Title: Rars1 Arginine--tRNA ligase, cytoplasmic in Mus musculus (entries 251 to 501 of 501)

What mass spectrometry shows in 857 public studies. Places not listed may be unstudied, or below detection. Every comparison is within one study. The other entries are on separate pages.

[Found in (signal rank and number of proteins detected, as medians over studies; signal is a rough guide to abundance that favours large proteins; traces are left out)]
midbrain  no. 1000 of 5100 (1 study)
blood myeloid cells  no. 1100 of 6000 (1 study)
intestine  no. 1100 of 6000 (4 studies, 380 to 1700)
aorta  no. 850 of 3600 (5 studies, 550 to 1400)
astrocytes  no. 1200 of 6800 (2 studies, 400 to 2000)
mesangial cells  no. 860 of 3500 (1 study)
hepatocytes  no. 910 of 3900 (5 studies, 380 to 2200)
left ventricle  no. 1000 of 4800 (5 studies, 830 to 1300)
GT1-7 cells  no. 900 of 3700 (1 study)
kidney  no. 1100 of 5100 (25 studies, middle half 860 to 1400)
colonic mucus  no. 580 of 1500 (1 study)
splenic CD4+ T cells  no. 620 of 1700 (1 study)
mammary tumor cells  no. 790 of 2800 (2 studies, 280 to 1300)
ventral tegmental area  no. 860 of 3200 (1 study)
glomerular endothelial cells  no. 960 of 4000 (1 study)
flexor digitorum brevis muscle  no. 620 of 1700 (1 study)
kidney glomerulus  no. 1400 of 8800 (1 study)
bone marrow-derived macrophages (Mus musculus with Mycobacterium avium)  no. 720 of 2100 (1 study)
corpus callosum  no. 1100 of 5100 (2 studies, 1000 to 1200)
skin  no. 810 of 2600 (4 studies, 520 to 920)
cerebellum  no. 1200 of 5500 (9 studies, middle half 1100 to 1500)
back skin dermis  no. 690 of 1900 (1 study)
kidney tubules  no. 1200 of 6100 (2 studies, 1100 to 1300)
heart  no. 980 of 3700 (32 studies, middle half 810 to 1200)
EpH4 cells  no. 690 of 1800 (1 study)
microglia  no. 1200 of 5200 (9 studies, middle half 1000 to 2300)
brain  no. 1200 of 5000 (42 studies, middle half 940 to 1500)
intestinal smooth muscle  no. 510 of 960 (1 study)
retina  no. 900 of 3000 (16 studies, middle half 450 to 1300)
saliva  no. 880 of 2700 (1 study)
gonadal white adipocytes  no. 1500 of 7600 (1 study)
splenic red pulp macrophages  no. 1400 of 6400 (1 study)
ear dermis  no. 750 of 2000 (1 study)
prefrontal cortex  no. 1300 of 5600 (4 studies, 450 to 1500)
peripheral nerve  no. 930 of 2900 (1 study)
colon crypt stem cells  no. 690 of 1600 (1 study)
superior mesenteric artery  no. 860 of 2400 (1 study)
adipose tissue  no. 1400 of 6500 (1 study)
olfactory bulb  no. 1100 of 3600 (3 studies, 960 to 1100)
striatum  no. 1300 of 5400 (8 studies, middle half 1100 to 1500)
hypothalamus  no. 1100 of 3900 (9 studies, middle half 820 to 1200)
LSK hematopoietic stem and progenitor cells  no. 690 of 1500 (1 study)
cerebral cortex  no. 1200 of 4800 (14 studies, middle half 930 to 1400)
ileum (Mus musculus with Schistosoma mansoni)  no. 590 of 1100 (1 study)
epididymal white adipose tissue  no. 1200 of 4800 (3 studies, 460 to 1800)
brown adipose tissue  no. 1200 of 4700 (8 studies, middle half 1100 to 1600)
sciatic nerve  no. 1300 of 5500 (6 studies, 670 to 2100)
muscle-tendon junction  no. 1100 of 3400 (1 study)
tibialis anterior muscle  no. 810 of 2000 (3 studies, 710 to 920)
primary hepatocytes  no. 1300 of 4900 (2 studies, 650 to 1900)
monocytic MDSCs  no. 790 of 1900 (1 study)
Hoxb8-derived neutrophils  no. 1200 of 3900 (1 study)
cortex  no. 1100 of 3400 (4 studies, 770 to 1400)
nucleus accumbens  no. 1100 of 3600 (2 studies, 970 to 1300)
blood plasma  no. 920 of 2400 (1 study)
mixed forebrain culture  no. 1100 of 3300 (1 study)
synovial fluid  no. 840 of 2000 (1 study)
aortic arch  no. 840 of 1900 (2 studies, 720 to 950)
hippocampus  no. 1300 of 4400 (39 studies, middle half 950 to 1700)
cerebral microvessels  no. 930 of 2300 (1 study)
heart infarct border zone  no. 1000 of 2900 (1 study)
cecal submucosal edema  no. 880 of 2100 (1 study)
gonadal adipose tissue  no. 1600 of 6400 (1 study)
colon absorptive progenitor cells  no. 810 of 1600 (1 study)
dentate gyrus  no. 1200 of 3800 (2 studies, 1000 to 1400)
calvaria  no. 1400 of 4600 (1 study)
frontal cortex  no. 1500 of 5400 (2 studies, 1200 to 1800)
colon enterocytes  no. 800 of 1500 (1 study)
hippocampal slice culture  no. 880 of 1800 (1 study)
glomerulus  no. 1400 of 4200 (5 studies, 830 to 1700)
tear fluid  no. 770 of 1300 (2 studies, 590 to 940)
subcutaneous adipose tissue  no. 1700 of 6200 (2 studies, 1300 to 2100)
brain endothelial cells  no. 1400 of 4300 (5 studies, 1100 to 1700)
forearm bone  no. 1700 of 6400 (1 study)
pelvis  no. 1700 of 6100 (1 study)
dentate gyrus granule cell layer  no. 1400 of 3700 (1 study)
spinal cord  no. 1300 of 3300 (5 studies, 660 to 1300)
subcutaneous white adipose tissue  no. 1700 of 6100 (3 studies, 1400 to 2000)
skeletal muscle fibers  no. 920 of 1700 (2 studies, 760 to 1100)
suprachiasmatic nucleus  no. 870 of 1500 (1 study)
hippocampal CA pyramidal cell layer  no. 1400 of 3800 (1 study)
brainstem  no. 1300 of 3300 (1 study)
visceral adipose tissue  no. 1900 of 6300 (2 studies, 1300 to 2500)
tendon  no. 1300 of 3000 (2 studies, 1200 to 1300)
femur  no. 1900 of 6200 (1 study)
kidney (Mus musculus with Mouse kidney parvovirus)  no. 1100 of 2100 (1 study)
Purkinje cells  no. 1300 of 2600 (1 study)
medial prefrontal cortex  no. 1300 of 2400 (1 study)
cortical GFP-negative cells  no. 1800 of 3900 (2 studies, 1100 to 2400)
circle of Willis  no. 1800 of 4000 (1 study)
cerebrospinal fluid  no. 1600 of 2800 (1 study)
liver-recruited macrophages  no. 2100 of 4600 (1 study)
hippocampal graft (Homo sapiens with Mus musculus)  no. 4600 of 7600 (1 study)
mammary xenograft tumor (Homo sapiens with Mus musculus)  no. 5600 of 8100 (1 study)

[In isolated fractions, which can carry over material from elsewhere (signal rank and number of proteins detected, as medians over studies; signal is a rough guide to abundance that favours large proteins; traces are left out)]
Renca cells, extracellular vesicles  no. 45 of 840 (1 study)
gastrocnemius muscle, soluble fraction  no. 150 of 4300 (1 study)
neocortex, 80S ribosomes  no. 120 of 2200 (1 study)
MH-S cells, extracellular vesicles  no. 170 of 4300 (1 study)
small intestinal epithelial cells, cytosol  no. 180 of 4900 (1 study)
primary myoblasts, cytoplasm  no. 160 of 3800 (1 study)
embryonic stem cells, cytosol  no. 150 of 3300 (1 study)
pancreatic cancer cells, culture medium  no. 160 of 2800 (1 study)
J774 macrophages, light membranes  no. 170 of 3100 (1 study)
embryonic stem cells, ribosome pellet  no. 88 of 730 (1 study)
dermal microvascular endothelial cells, extracellular vesicles  no. 210 of 3300 (1 study)
embryonic fibroblasts, cytoplasm  no. 160 of 2000 (1 study)
SCLC cells, extracellular vesicles  no. 180 of 2300 (1 study)
4T1 cells, extracellular vesicles  no. 140 of 1100 (1 study)
embryonic stem cells, ribosome-associated proteins  no. 120 of 730 (1 study)
RAW264.7 osteoclast-like cells, extracellular vesicles  no. 110 of 610 (1 study)
neocortex, polysomes  no. 200 of 2000 (1 study)
stem cells, chromatin  no. 300 of 4300 (1 study)
brain endothelial cells, culture medium  no. 220 of 2000 (1 study)
C2C12 cells, cytoplasm  no. 420 of 6900 (1 study)
TKE2 cells, extracellular vesicles  no. 180 of 1200 (1 study)
hepatic stellate cells, cytosol  no. 290 of 3100 (1 study)
liver, post-nuclear supernatant  no. 340 of 3800 (1 study)
embryonic fibroblasts, chromatin gradient fraction 2  no. 250 of 1900 (1 study)
brain endothelial cells, extracellular vesicles  no. 420 of 4900 (1 study)
bone marrow, cytoplasm  no. 520 of 7300 (1 study)
gonadal white adipocytes, culture medium  no. 510 of 6900 (1 study)
Engelbreth-Holm-Swarm sarcoma, extracellular matrix  no. 250 of 1600 (1 study)
iKras PDAC cells, OOPS organic phase  no. 330 of 2600 (1 study)
skeletal muscle, cytosol  no. 260 of 1500 (1 study)
embryonic fibroblasts, membranes  no. 400 of 3700 (1 study)
macrophages, ribosomes  no. 260 of 1400 (1 study)
mesothelial cells, cytosol  no. 450 of 4200 (1 study)
hippocampus, cytosol  no. 620 of 7800 (1 study)
cancer-associated fibroblasts, culture medium  no. 420 of 3400 (1 study)
blood plasma, extracellular vesicles  no. 290 of 1500 (1 study)
small intestine, extracellular vesicles  no. 220 of 900 (1 study)
intestinal organoids, mitochondria  no. 390 of 2700 (1 study)
cerebral cortex, cytosol  no. 710 of 8200 (1 study)
embryonic stem cells, nuclear extract  no. 400 of 2700 (1 study)
small intestinal epithelial cells, membranes  no. 630 of 6400 (1 study)
Tm1 cells, culture medium  no. 240 of 940 (1 study)
cortical neurons, membranes  no. 350 of 1900 (1 study)
pancreas, soluble fraction  no. 510 of 4000 (1 study)
liver, cytoplasm  no. 660 of 6600 (1 study)
embryonic stem cells, mitotic chromosomes  no. 470 of 3100 (1 study)
heart left ventricle, soluble fraction  no. 530 of 3800 (1 study)
leptotene/zygotene spermatocytes, chromatin  no. 350 of 1700 (1 study)
3T3-J2 fibroblasts, culture medium  no. 290 of 1100 (1 study)
bone marrow c-Kit+ cells, culture medium  no. 280 of 1000 (1 study)
MC38 cells, culture medium  no. 370 of 1800 (1 study)
embryonic fibroblasts, culture medium  no. 420 of 2300 (2 studies, 230 to 620)
testis, 80S ribosomes  no. 340 of 1400 (1 study)
epiblast stem cells, chromatin  no. 590 of 4000 (1 study)
MC3T3-E1 cells, matrix vesicles  no. 390 of 1600 (1 study)
C2C12 myotubes, culture medium  no. 340 of 1200 (1 study)
E0771 LM2 cells, plasma membrane  no. 560 of 3300 (1 study)
splenic dendritic cells, intracellular compartment  no. 380 of 1500 (1 study)
bone marrow neutrophils, neutrophil extracellular traps  no. 680 of 4600 (1 study)
iKras PDAC cells, RNA-bound proteins (OOPS interface)  no. 480 of 2200 (1 study)
T-cell blasts, exosomes  no. 580 of 3100 (1 study)
liver, extracellular matrix  no. 580 of 2800 (1 study)
9091 pancreatic cancer cells, culture medium  no. 570 of 2700 (1 study)
induced regulatory T cells, cell surface  no. 530 of 2400 (1 study)
reprogrammed hepatocytes, culture medium  no. 450 of 1700 (1 study)
retina, membranes  no. 720 of 4200 (1 study)
cortical neuron soma, soma  no. 840 of 5800 (1 study)
heart, decellularized extracellular matrix  no. 570 of 2600 (1 study)
mesothelial cells, membranes  no. 870 of 6000 (1 study)
retina photoreceptor segments, photoreceptor segments  no. 620 of 3000 (1 study)
skeletal muscle, soluble fraction  no. 630 of 3100 (1 study)
liver, membranes  no. 730 of 3500 (1 study)
heart, membranes  no. 780 of 3800 (2 studies, 770 to 780)
liver, nuclear extract  no. 1000 of 6500 (1 study)
spleen, integral membranes  no. 600 of 2200 (1 study)
bone marrow neutrophils, neutrophil extracellular traps (Mus musculus with SFTS virus)  no. 850 of 4200 (1 study)
T-cell blasts, T-cell immunological synaptosomes  no. 760 of 3300 (1 study)
8661 pancreatic cancer cells, culture medium  no. 680 of 2600 (1 study)
embryonic stem cells, nucleus  no. 980 of 5400 (2 studies, 480 to 1500)
lung, nuclear extract  no. 1200 of 7400 (1 study)
cortical cultures, culture medium (Mus musculus with Human alphaherpesvirus 1)  no. 710 of 2600 (1 study)
frontal cortex, synaptosomes  no. 790 of 3000 (1 study)
cerebral cortex, synaptoneurosomes  no. 1300 of 8600 (1 study)
embryonic stem cells, chromatin  no. 860 of 3500 (3 studies, 840 to 950)
astrocytes, culture medium  no. 860 of 3400 (1 study)
cerebral cortex, synaptosomes  no. 1200 of 6400 (2 studies, 1000 to 1400)
early differentiated embryonic stem cells, chromatin  no. 990 of 4200 (1 study)
C2C12 cells, nucleus  no. 1200 of 5800 (1 study)
hippocampus, synaptosomes  no. 1300 of 6400 (2 studies, 1100 to 1500)
brain microvessels, microvascular fragments  no. 1600 of 9100 (1 study)
retina outer nuclear layer, outer nuclear layer  no. 930 of 3200 (1 study)
brain and spinal cord, myelin  no. 1100 of 4400 (1 study)
bone marrow, membranes  no. 1600 of 8500 (1 study)
cortical neuron neurites, neurites  no. 1200 of 4500 (1 study)
striatum, synaptosomes  no. 1600 of 7800 (1 study)
brain, membranes  no. 1200 of 3900 (1 study)
pluripotent stem cells, chromatin  no. 1500 of 5600 (1 study)
kidney, nuclear extract  no. 1900 of 7200 (1 study)

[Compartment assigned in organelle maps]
cytosol  RAW264.7 cells
cytoplasm  liver

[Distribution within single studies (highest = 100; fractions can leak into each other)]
liver 100, kidney 59, brain 55
thymus 100, spleen 85, kidney 14, lung 13
BV-2 cells 100, cultured microglia 44, microglia 18
bone marrow 100, spleen 84, stomach 78, large intestine 75, down to kidney 33
dorsal root ganglion 100, paw skin 72, dorsal spinal cord 34, sciatic nerve 29
fractions of neural stem cells: cytosol 100, whole 52, nucleus 18
fractions of 4T1 cells: large extracellular vesicles 100, 2800 g pellet 92, small extracellular vesicles 52, blebbisomes 40, down to motile vesicles 10

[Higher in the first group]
LPS + IL-4 stimulation vs naive — primary B cells from mouse lymph nodes, activated in culture — 1.8x (n=3)
activated vs naive — primary B cells from mouse lymph nodes — 1.7x (n=3)
LPS and IL-4 (24 h) vs naive — CD19+ B cells sorted from lymph nodes of adult C57BL/6 mice — 1.8x (n=3)
anti-CD40 + IL-4 (40 h) vs naive — B cells purified from lymph nodes of adult C57BL/6 mice — 1.6x (n=3)
anti-IgM (40 h) vs naive — B cells purified from lymph nodes of adult C57BL/6 mice — 2x (n=3)
anti-IgM + anti-CD40 (40 h) vs naive — B cells purified from lymph nodes of adult C57BL/6 mice — 2.2x (n=3)
anti-IgM + anti-CD40 + IL-4 (40 h) vs naive — B cells purified from lymph nodes of adult C57BL/6 mice — 2.1x (n=3)
anti-IgM + IL-4 (40 h) vs naive — B cells purified from lymph nodes of adult C57BL/6 mice — 1.8x (n=3)
HFpEF model (high-fat diet plus angiotensin II, vehicle) vs sham control on chow — blood plasma of aged female C57BL/6J mice — 2x (n=6)
CD3/CD28 stimulation for 48 h vs not stimulated, Foxk1 knockout — CD8+ T cells from wild-type mice — 1.6x (n=4)
catalytic-mutant LSD1 (A540E/K662A) rescue vs Lsd1 knockout — mouse CCE embryonic stem cells — 1.3x (n=4)
8 weeks high-fat diet vs 8 weeks regular chow — epididymal visceral white adipose tissue of mice — 1.8x (n=5)
Ssbp1 knockout vs control — ultrapure mitochondria isolated from hearts of 11-week-old mice — 4.5x (n=5)
Ssbp1 knockout vs control — ultrapure mitochondria isolated from hearts of 17-week-old mice — 7.9x (n=5)
heterozygous Chchd10 mutant knock-in vs wild type — heart tissue of mice — 1.4x (n=4)
Pam3CSK4 (100 ng/mL, 6 h) vs untreated — immortalized bone-marrow-derived macrophages from mice — 1.6x (n=3)
hepatocyte Tsc1 knockout with RagA GTP vs wild type — livers of adult female mice after 24 h fasting — 1.4x (n=4)
24 h activation with anti-CD3/CD28 vs resting, young mice — naive CD4+ T cells purified from spleens of mice — 1.5x (n=3)
valinomycin vs vehicle — mouse NIH-3T3 fibroblasts — 1.7x (n=3)

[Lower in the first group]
trametinib plus nintedanib (7 days) vs untreated — secreted proteins in concentrated culture supernatant of mouse 9091 pancreatic cancer cells — 1.5x (n=3)
aged vs postnatal day 25 — brain of mice — 2.5x (n=3)
Zbed6 knockout vs wild type — C2C12 mouse myoblast cells — 1.6x
COX10 knockout vs wild type — gastrocnemius muscle of adult male mice — 1.8x (n=3)
tirapazamine-resistant subline (kept in 5 µM tirapazamine) vs parental line — mouse MH22a hepatoma cells — 1.4x (n=3)
DMXAA (4 h) vs DMSO — serum-free conditioned medium of mouse RAW264.7 macrophage cells — 1.6x (n=3)

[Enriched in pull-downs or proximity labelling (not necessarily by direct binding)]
TurboID-expressing cells vs untransduced cells, both with biotin and PBS — streptavidin pull-downs of biotinylated proteins from BV-2 mouse microglia expressing TurboID alone vs streptavidin pull-downs of biotinylated proteins from untransduced BV-2 mouse microglia — 5x (n=3)
Camk2a-TurboID neuron pull-down vs no-TurboID control pull-down — streptavidin pull-downs from cortex of adult mice — 3.8x (n=3)
p60-AmotL2 BioID vs empty vector BioID, both with biotin — biotin-treated BioID pull-downs from mouse MS1 endothelial cells — 4.8x (n=3)
Biotin-pd7SK pull-down vs scrambled Biotin-scr control — streptavidin pull-downs with biotinylated RNA oligonucleotides from lysate of mouse NSC-34 cells — 64x (n=3)
R3 peptide pull-down vs A3 control peptide pull-down — pull-downs with biotinylated peptides from sciatic nerve axoplasm of mice — quantified only in R3 peptide (n=3)
R4 peptide pull-down vs N4 control peptide pull-down — pull-downs with biotinylated peptides from sciatic nerve axoplasm of mice — quantified only in R4 peptide (n=3)
B2 SINE 5' fragment RNA pull-down vs biotin-only pull-down — sciatic nerve axoplasm of mice, pulled down with biotinylated RNA — 3.9x (n=3)
B2 SINE 3' fragment RNA pull-down vs biotin-only pull-down — sciatic nerve axoplasm of mice, pulled down with biotinylated RNA — 3.1x (n=3)

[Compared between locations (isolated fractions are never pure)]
MoVes vs small EVs — extracellular vesicles from mouse 4T1 breast cancer cells — 4.7x lower (n=3)
MoVes vs large EVs — extracellular vesicles from mouse 4T1 breast cancer cells — 12x lower (n=3)
brain capillary fraction vs whole brain lysate — Mus musculus — 1.6x lower (n=4)
GFP-positive interneurons vs GFP-negative cells, both sham — Mus musculus — 1.5x higher (n=6)
dorsal spinal cord vs dorsal root ganglia — Mus musculus — 2.9x lower (n=6)
nuclear extract vs cytosolic fraction — fractions of E14 mouse embryonic stem cells — 4x lower (n=2)
crypt region (Paneth cell-enriched) vs smooth muscle — laser-capture microdissected regions of mouse small intestine — 1.9x higher (n=3)
kidney vs liver, ZT4 — Mus musculus nuclear extract — 2.1x lower (n=3)
kidney vs liver, ZT7 — Mus musculus nuclear extract — 2.1x lower (n=3)
liver vs brain — Mus musculus — 1.8x higher (n=2)
liver vs brain — Mus musculus — 1.3x higher (n=2)
lung vs liver, ZT7 — Mus musculus nuclear extract — 2x lower (n=3)
nucleus vs whole cell input — mouse neural stem cells — 2.9x lower (n=4)
nucleus vs cytosol — mouse neural stem cells — 5.7x lower (n=4)
outer nuclear layer vs photoreceptor segments, in control mice — Mus musculus — 1.8x lower (n=6)
TIS vs parental cell lysate — Mus musculus T-cell blasts — 2.7x lower (n=3)

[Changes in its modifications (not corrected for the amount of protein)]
Y382 phosphotyrosine (Q9D0I9): Fgfr2 lacking exon 18 vs full-length Fgfr2 — mouse NMuMG mammary epithelial cells stably expressing the indicated construct — 3.3x higher (n=3)